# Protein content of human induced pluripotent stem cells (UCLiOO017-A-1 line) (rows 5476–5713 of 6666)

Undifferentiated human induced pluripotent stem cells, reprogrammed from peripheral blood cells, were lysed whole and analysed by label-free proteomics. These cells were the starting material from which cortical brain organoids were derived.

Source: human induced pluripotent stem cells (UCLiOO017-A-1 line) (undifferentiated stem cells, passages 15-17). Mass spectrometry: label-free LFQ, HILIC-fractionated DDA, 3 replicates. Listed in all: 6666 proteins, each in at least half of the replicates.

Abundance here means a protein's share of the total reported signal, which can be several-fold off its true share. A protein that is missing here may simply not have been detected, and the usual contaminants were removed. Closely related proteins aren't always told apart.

| Gene | Name | Abundance (ppm) | Found in |
| --- | --- | --- | --- |
| DIS3L | DIS3-like exonuclease 1 | 8.4 | 3/3 |
| PDRG1 | p53 and DNA damage-regulated protein 1 | 8.4 | 2/3 |
| KIAA0930 | Uncharacterized protein KIAA0930 | 8.4 | 3/3 |
| PRKRIP1 | PRKR-interacting protein 1 | 8.4 | 3/3 |
| MYBL2 | Myb-related protein B | 8.4 | 3/3 |
| ING5 | Inhibitor of growth protein 5 | 8.3 | 3/3 |
| RPL26L1 | Ribosomal protein uL24-like | 8.3 | 3/3 |
| BNIP1 | Vesicle transport protein SEC20 | 8.3 | 3/3 |
| USP44 | Ubiquitin carboxyl-terminal hydrolase 44 | 8.3 | 3/3 |
| MON1B | Vacuolar fusion protein MON1 homolog B | 8.3 | 3/3 |
| NTS | Neurotensin/neuromedin N | 8.3 | 3/3 |
| CLK2 | Dual specificity protein kinase CLK2 | 8.3 | 3/3 |
| CREG1 | Protein CREG1 | 8.3 | 3/3 |
| ZBTB9 | Zinc finger and BTB domain-containing protein 9 | 8.3 | 3/3 |
| MACO1 | Macoilin | 8.3 | 3/3 |
| RLIM | E3 ubiquitin-protein ligase RLIM | 8.3 | 3/3 |
| POP4 | Ribonuclease P protein subunit p29 | 8.3 | 3/3 |
| MGAT2 | Alpha-1,6-mannosyl-glycoprotein 2-beta-N-acetylglucosaminyltransferase | 8.2 | 3/3 |
| MAP2K3 | Dual specificity mitogen-activated protein kinase kinase 3 | 8.2 | 3/3 |
| PDSS2 | All trans-polyprenyl-diphosphate synthase PDSS2 | 8.2 | 3/3 |
| FMNL3 | Formin-like protein 3 | 8.2 | 3/3 |
| BARD1 | BRCA1-associated RING domain protein 1 | 8.2 | 3/3 |
| GOSR1 | Golgi SNAP receptor complex member 1 | 8.2 | 3/3 |
| NADSYN1 | Glutamine-dependent NAD(+) synthetase | 8.2 | 3/3 |
| SAAL1 | Protein SAAL1 | 8.2 | 3/3 |
| ZMIZ1 | Zinc finger MIZ domain-containing protein 1 | 8.2 | 3/3 |
| NDEL1 | Nuclear distribution protein nudE-like 1 | 8.2 | 3/3 |
| BCL10 | B-cell lymphoma/leukemia 10 | 8.1 | 3/3 |
| HROB | Homologous recombination OB-fold protein | 8.1 | 3/3 |
| THEMIS2 | Protein THEMIS2 | 8.1 | 2/3 |
| SNAPC2 | snRNA-activating protein complex subunit 2 | 8.1 | 3/3 |
| SSNA1 | Microtubule nucleation factor SSNA1 | 8.1 | 3/3 |
| TRAF4 | TNF receptor-associated factor 4 | 8.1 | 3/3 |
| TRIM3 | Tripartite motif-containing protein 3 | 8.1 | 3/3 |
| RRAS | Ras-related protein R-Ras | 8.1 | 3/3 |
| COQ9 | Ubiquinone biosynthesis protein COQ9, mitochondrial | 8.1 | 3/3 |
| DMAC2L | ATP synthase subunit s, mitochondrial | 8.1 | 2/3 |
| KLRG2 | Killer cell lectin-like receptor subfamily G member 2 | 8.1 | 3/3 |
| ZNF362 | Zinc finger protein 362 | 8.1 | 3/3 |
| JAGN1 | Protein jagunal homolog 1 | 8 | 3/3 |
| KIAA1191 | Putative monooxygenase p33MONOX | 8 | 3/3 |
| STBD1 | Starch-binding domain-containing protein 1 | 8 | 3/3 |
| TEFM | Transcription elongation factor, mitochondrial | 8 | 3/3 |
| DEF6 | Differentially expressed in FDCP 6 homolog | 8 | 3/3 |
| RNF10 | E3 ubiquitin-protein ligase RNF10 | 8 | 3/3 |
| KHDRBS2 | KH domain-containing, RNA-binding, signal transduction-associated protein 2 | 8 | 3/3 |
| RAB25 | Ras-related protein Rab-25 | 8 | 3/3 |
| RAD51AP1 | RAD51-associated protein 1 | 8 | 3/3 |
| ATXN1L | Ataxin-1-like | 8 | 3/3 |
| FRMD8 | FERM domain-containing protein 8 | 8 | 3/3 |
| APTX | Aprataxin | 8 | 3/3 |
| POP7 | Ribonuclease P protein subunit p20 | 8 | 3/3 |
| RFWD3 | E3 ubiquitin-protein ligase RFWD3 | 7.9 | 3/3 |
| APPL2 | DCC-interacting protein 13-beta | 7.9 | 3/3 |
| MALSU1 | Mitochondrial assembly of ribosomal large subunit protein 1 | 7.9 | 3/3 |
| CTSL | Procathepsin L | 7.9 | 3/3 |
| GTF2H3 | General transcription factor IIH subunit 3 | 7.9 | 3/3 |
| C6orf47 | Uncharacterized protein C6orf47 | 7.9 | 3/3 |
| GNG12 | Guanine nucleotide-binding protein G(I)/G(S)/G(O) subunit gamma-12 | 7.9 | 2/3 |
| CPPED1 | Serine/threonine-protein phosphatase CPPED1 | 7.9 | 2/3 |
| STAG1 | Cohesin subunit SA-1 | 7.9 | 3/3 |
| SKP2 | S-phase kinase-associated protein 2 | 7.9 | 3/3 |
| MPLKIP | M-phase-specific PLK1-interacting protein | 7.9 | 3/3 |
| NUDT16 | U8 snoRNA-decapping enzyme | 7.9 | 3/3 |
| BLOC1S4 | Biogenesis of lysosome-related organelles complex 1 subunit 4 | 7.9 | 3/3 |
| MRM3 | rRNA methyltransferase 3, mitochondrial | 7.9 | 3/3 |
| RER1 | Protein RER1 | 7.8 | 3/3 |
| PDCL | Phosducin-like protein | 7.8 | 2/3 |
| TRMT2A | tRNA (uracil-5-)-methyltransferase homolog A | 7.8 | 3/3 |
| USP1 | Ubiquitin carboxyl-terminal hydrolase 1 | 7.8 | 3/3 |
| GPRC5C | G-protein coupled receptor family C group 5 member C | 7.8 | 3/3 |
| GALNS | N-acetylgalactosamine-6-sulfatase | 7.8 | 2/3 |
| VPS13D | Intermembrane lipid transfer protein VPS13D | 7.8 | 3/3 |
| RSBN1 | Lysine-specific demethylase 9 | 7.8 | 3/3 |
| PTS | 6-pyruvoyl tetrahydrobiopterin synthase | 7.8 | 3/3 |
| PNPLA2 | Patatin-like phospholipase domain-containing protein 2 | 7.8 | 2/3 |
| FBXL19 | F-box/LRR-repeat protein 19 | 7.8 | 3/3 |
| PMM1 | Phosphomannomutase 1 | 7.8 | 3/3 |
| DOCK6 | Dedicator of cytokinesis protein 6 | 7.8 | 3/3 |
| RIMS4 | Regulating synaptic membrane exocytosis protein 4 | 7.8 | 2/3 |
| IPO13 | Importin-13 | 7.8 | 3/3 |
| POGLUT3 | Protein O-glucosyltransferase 3 | 7.8 | 3/3 |
| MAPK13 | Mitogen-activated protein kinase 13 | 7.7 | 3/3 |
| MECR | Enoyl-[acyl-carrier-protein] reductase, mitochondrial | 7.7 | 3/3 |
| CHRDL1 | Chordin-like protein 1 | 7.7 | 3/3 |
| PGGHG | Protein-glucosylgalactosylhydroxylysine glucosidase | 7.7 | 3/3 |
| PCYT1A | Choline-phosphate cytidylyltransferase A | 7.7 | 3/3 |
| BABAM2 | BRISC and BRCA1-A complex member 2 | 7.7 | 3/3 |
| EEF1AKMT2 | EEF1A lysine methyltransferase 2 | 7.7 | 3/3 |
| SIPA1L3 | Signal-induced proliferation-associated 1-like protein 3 | 7.7 | 3/3 |
| DFFB | DNA fragmentation factor subunit beta | 7.7 | 3/3 |
| SLC25A21 | Mitochondrial 2-oxodicarboxylate carrier | 7.7 | 3/3 |
| UBE2Q1 | Ubiquitin-conjugating enzyme E2 Q1 | 7.7 | 3/3 |
| PGS1 | CDP-diacylglycerol--glycerol-3-phosphate 3-phosphatidyltransferase, mitochondrial | 7.7 | 3/3 |
| TTYH1 | Protein tweety homolog 1 | 7.7 | 2/3 |
| CDCA7 | Cell division cycle-associated protein 7 | 7.7 | 3/3 |
| DVL1/DVL1P1 | Segment polarity protein dishevelled homolog DVL-1 | 7.7 | 3/3 |
| KIAA1958 | Uncharacterized protein KIAA1958 | 7.7 | 3/3 |
| SUPT7L | STAGA complex 65 subunit gamma | 7.7 | 3/3 |
| NCOA1 | Nuclear receptor coactivator 1 | 7.7 | 3/3 |
| CDK14 | Cyclin-dependent kinase 14 | 7.7 | 3/3 |
| TMEM126B | Complex I assembly factor TMEM126B, mitochondrial | 7.7 | 3/3 |
| CTSB | Cathepsin B | 7.6 | 2/3 |
| FER | Tyrosine-protein kinase Fer | 7.6 | 3/3 |
| MLKL | Mixed lineage kinase domain-like protein | 7.6 | 3/3 |
| RAB31 | Ras-related protein Rab-31 | 7.6 | 3/3 |
| PAAF1 | Proteasomal ATPase-associated factor 1 | 7.6 | 3/3 |
| EPC1 | Enhancer of polycomb homolog 1 | 7.6 | 2/3 |
| CEP250 | Centrosome-associated protein CEP250 | 7.6 | 3/3 |
| WARS2 | Tryptophan--tRNA ligase, mitochondrial | 7.6 | 2/3 |
| IGSF3 | Immunoglobulin superfamily member 3 | 7.6 | 3/3 |
| ATG101 | Autophagy-related protein 101 | 7.6 | 3/3 |
| S100A6 | Protein S100-A6 | 7.5 | 3/3 |
| RAB22A | Ras-related protein Rab-22A | 7.5 | 3/3 |
| KIF16B | Kinesin-like protein KIF16B | 7.5 | 3/3 |
| WDR20 | WD repeat-containing protein 20 | 7.5 | 3/3 |
| C19orf53 | Leydig cell tumor 10 kDa protein homolog | 7.5 | 3/3 |
| ANGEL2 | Protein angel homolog 2 | 7.5 | 3/3 |
| LATS2 | Serine/threonine-protein kinase LATS2 | 7.5 | 2/3 |
| PHF12 | PHD finger protein 12 | 7.5 | 3/3 |
| SKIL | Ski-like protein | 7.5 | 3/3 |
| CAPN7 | Calpain-7 | 7.5 | 3/3 |
| KIF21B | Kinesin-like protein KIF21B | 7.5 | 3/3 |
| RFT1 | Man(5)GlcNAc(2)-PP-dolichol translocation protein RFT1 | 7.5 | 3/3 |
| PPP1R35 | Protein phosphatase 1 regulatory subunit 35 | 7.5 | 3/3 |
| NEXN | Nexilin | 7.5 | 3/3 |
| THG1L | Probable tRNA(His) guanylyltransferase | 7.5 | 2/3 |
| NEDD4 | E3 ubiquitin-protein ligase NEDD4 | 7.5 | 3/3 |
| TRIM36 | E3 ubiquitin-protein ligase TRIM36 | 7.4 | 3/3 |
| CYBC1 | Cytochrome b-245 chaperone 1 | 7.4 | 3/3 |
| IMPACT | Protein IMPACT | 7.4 | 3/3 |
| MIS18A | Protein Mis18-alpha | 7.4 | 2/3 |
| CYSTM1 | Cysteine-rich and transmembrane domain-containing protein 1 | 7.4 | 3/3 |
| PRDM10 | PR domain zinc finger protein 10 | 7.4 | 3/3 |
| DNAJB14 | DnaJ homolog subfamily B member 14 | 7.4 | 3/3 |
| DUS1L | tRNA-dihydrouridine(16/17) synthase [NAD(P)(+)]-like | 7.4 | 3/3 |
| WDR37 | WD repeat-containing protein 37 | 7.4 | 3/3 |
| CFAP36 | Cilia- and flagella-associated protein 36 | 7.4 | 2/3 |
| PLEKHA1 | Pleckstrin homology domain-containing family A member 1 | 7.4 | 3/3 |
| CIAO3 | Cytosolic iron-sulfur assembly component 3 | 7.4 | 3/3 |
| BOLA1 | BolA-like protein 1 | 7.4 | 3/3 |
| NADK | NAD kinase | 7.3 | 3/3 |
| TRAM1 | Translocating chain-associated membrane protein 1 | 7.3 | 3/3 |
| UBXN2B | UBX domain-containing protein 2B | 7.3 | 3/3 |
| TAF9B | Transcription initiation factor TFIID subunit 9B | 7.3 | 2/3 |
| ITPKC | Inositol-trisphosphate 3-kinase C | 7.3 | 3/3 |
| OBI1 | ORC ubiquitin ligase 1 | 7.3 | 3/3 |
| HSD17B11 | Estradiol 17-beta-dehydrogenase 11 | 7.3 | 3/3 |
| ZNF414 | Zinc finger protein 414 | 7.3 | 3/3 |
| TRANK1 | TPR and ankyrin repeat-containing protein 1 | 7.3 | 3/3 |
| PI4K2B | Phosphatidylinositol 4-kinase type 2-beta | 7.3 | 3/3 |
| PDF | Peptide deformylase, mitochondrial | 7.3 | 2/3 |
| ZMIZ2 | Zinc finger MIZ domain-containing protein 2 | 7.3 | 2/3 |
| PBK | Lymphokine-activated killer T-cell-originated protein kinase | 7.3 | 3/3 |
| OSGEPL1 | tRNA N6-adenosine threonylcarbamoyltransferase, mitochondrial | 7.3 | 3/3 |
| PPP1R13L | RelA-associated inhibitor | 7.3 | 3/3 |
| MICU1 | Calcium uptake protein 1, mitochondrial | 7.3 | 3/3 |
| MATN2 | Matrilin-2 | 7.3 | 3/3 |
| PARVB | Beta-parvin | 7.3 | 3/3 |
| GK/GK3 | Glycerol kinase | 7.2 | 3/3 |
| PTGFRN | Prostaglandin F2 receptor negative regulator | 7.2 | 3/3 |
| TAF12 | Transcription initiation factor TFIID subunit 12 | 7.2 | 3/3 |
| ACAP1 | Arf-GAP with coiled-coil, ANK repeat and PH domain-containing protein 1 | 7.2 | 3/3 |
| STX10 | Syntaxin-10 | 7.2 | 3/3 |
| RNF5 | E3 ubiquitin-protein ligase RNF5 | 7.2 | 3/3 |
| PLTP | Phospholipid transfer protein | 7.2 | 2/3 |
| C3orf38 | Uncharacterized protein C3orf38 | 7.2 | 3/3 |
| ITSN2 | Intersectin-2 | 7.2 | 3/3 |
| PPP2R5C | Serine/threonine-protein phosphatase 2A 56 kDa regulatory subunit gamma isoform | 7.2 | 3/3 |
| LMTK2 | Serine/threonine-protein kinase LMTK2 | 7.2 | 3/3 |
| NOMO1 | BOS complex subunit NOMO1 | 7.2 | 3/3 |
| AP3S2 | AP-3 complex subunit sigma-2 | 7.2 | 2/3 |
| STK11IP | Serine/threonine-protein kinase 11-interacting protein | 7.2 | 3/3 |
| CHCHD6 | MICOS complex subunit MIC25 | 7.2 | 3/3 |
| SHQ1 | Protein SHQ1 homolog | 7.2 | 3/3 |
| USP6NL | USP6 N-terminal-like protein | 7.2 | 3/3 |
| SNX30 | Sorting nexin-30 | 7.2 | 3/3 |
| NRF1 | Nuclear respiratory factor 1 | 7.2 | 3/3 |
| NAP1L3 | Nucleosome assembly protein 1-like 3 | 7.2 | 3/3 |
| CCDC71L | Coiled-coil domain-containing protein 71L | 7.1 | 3/3 |
| FAM83H | Protein FAM83H | 7.1 | 2/3 |
| CAMKK2 | Calcium/calmodulin-dependent protein kinase kinase 2 | 7.1 | 3/3 |
| DGAT1 | Diacylglycerol O-acyltransferase 1 | 7.1 | 3/3 |
| COG8 | Conserved oligomeric Golgi complex subunit 8 | 7.1 | 2/3 |
| RELB | Transcription factor RelB | 7.1 | 3/3 |
| SLC7A11 | Cystine/glutamate transporter | 7.1 | 3/3 |
| TYW5 | tRNA wybutosine-synthesizing protein 5 | 7.1 | 3/3 |
| ENTR1 | Endosome-associated-trafficking regulator 1 | 7.1 | 3/3 |
| MTO1 | 5-taurinomethyluridine-[tRNA] synthase subunit MTO1, mitochondrial | 7.1 | 2/3 |
| ZNF146 | Zinc finger protein OZF | 7.1 | 3/3 |
| SHPRH | E3 ubiquitin-protein ligase SHPRH | 7.1 | 3/3 |
| EML3 | Echinoderm microtubule-associated protein-like 3 | 7.1 | 3/3 |
| DYNC2I1 | Cytoplasmic dynein 2 intermediate chain 1 | 7.1 | 3/3 |
| SENP2 | Sentrin-specific protease 2 | 7.1 | 3/3 |
| ZNHIT2 | Zinc finger HIT domain-containing protein 2 | 7.1 | 3/3 |
| H2AX | Histone H2AX | 7.1 | 3/3 |
| CRISPLD1 | Cysteine-rich secretory protein LCCL domain-containing 1 | 7 | 3/3 |
| UBE3D | E3 ubiquitin-protein ligase E3D | 7 | 3/3 |
| MSMO1 | Methylsterol monooxygenase 1 | 7 | 3/3 |
| IFRD2 | Interferon-related developmental regulator 2 | 7 | 3/3 |
| DPH7 | Diphthine methyltransferase | 7 | 2/3 |
| ALAD | Delta-aminolevulinic acid dehydratase | 7 | 3/3 |
| ARHGAP18 | Rho GTPase-activating protein 18 | 7 | 3/3 |
| MED25 | Mediator of RNA polymerase II transcription subunit 25 | 7 | 3/3 |
| MMAB | Corrinoid adenosyltransferase MMAB | 7 | 2/3 |
| TNFRSF8 | Tumor necrosis factor receptor superfamily member 8 | 7 | 3/3 |
| CDK5RAP2 | CDK5 regulatory subunit-associated protein 2 | 7 | 3/3 |
| AKT1 | RAC-alpha serine/threonine-protein kinase | 7 | 3/3 |
| UBP1 | Upstream-binding protein 1 | 7 | 3/3 |
| CDK18 | Cyclin-dependent kinase 18 | 7 | 3/3 |
| SLC33A1 | Acetyl-coenzyme A transporter 1 | 7 | 3/3 |
| SSH3 | Protein phosphatase Slingshot homolog 3 | 7 | 3/3 |
| AXL | Tyrosine-protein kinase receptor UFO | 7 | 3/3 |
| TBC1D7 | TBC1 domain family member 7 | 7 | 3/3 |
| PLPP3 | Phospholipid phosphatase 3 | 6.9 | 3/3 |
| EMB | Embigin | 6.9 | 3/3 |
| SLC12A9 | Solute carrier family 12 member 9 | 6.9 | 3/3 |
| APBB2 | Amyloid beta precursor protein binding family B member 2 | 6.9 | 3/3 |
| DOCK11 | Dedicator of cytokinesis protein 11 | 6.9 | 3/3 |
| PARL | Presenilin-associated rhomboid-like protein, mitochondrial | 6.9 | 3/3 |
| TMBIM6 | Bax inhibitor 1 | 6.9 | 3/3 |
| SUV39H1 | Histone-lysine N-methyltransferase SUV39H1 | 6.9 | 3/3 |
| IFT52 | Intraflagellar transport protein 52 homolog | 6.9 | 3/3 |
| STMN3 | Stathmin-3 | 6.9 | 3/3 |
| TMEM177 | Transmembrane protein 177 | 6.9 | 3/3 |
| GALT | Galactose-1-phosphate uridylyltransferase | 6.9 | 3/3 |
| LPCAT4 | Lysophospholipid acyltransferase LPCAT4 | 6.9 | 3/3 |
| GATAD1 | GATA zinc finger domain-containing protein 1 | 6.9 | 3/3 |
| KIF13A | Kinesin-like protein KIF13A | 6.9 | 3/3 |
| SGCB | Beta-sarcoglycan | 6.9 | 2/3 |
| PLCB4 | 1-phosphatidylinositol 4,5-bisphosphate phosphodiesterase beta-4 | 6.9 | 3/3 |
| CARMIL2 | Capping protein, Arp2/3 and myosin-I linker protein 2 | 6.9 | 3/3 |
| ATP2B4 | Plasma membrane calcium-transporting ATPase 4 | 6.8 | 3/3 |
| SMIM19 | Small integral membrane protein 19 | 6.8 | 3/3 |
| USP37 | Ubiquitin carboxyl-terminal hydrolase 37 | 6.8 | 3/3 |
| RALGPS2 | Ras-specific guanine nucleotide-releasing factor RalGPS2 | 6.8 | 3/3 |
| PRKX | cAMP-dependent protein kinase catalytic subunit PRKX | 6.8 | 3/3 |
| NPTX1 | Neuronal pentraxin-1 | 6.8 | 3/3 |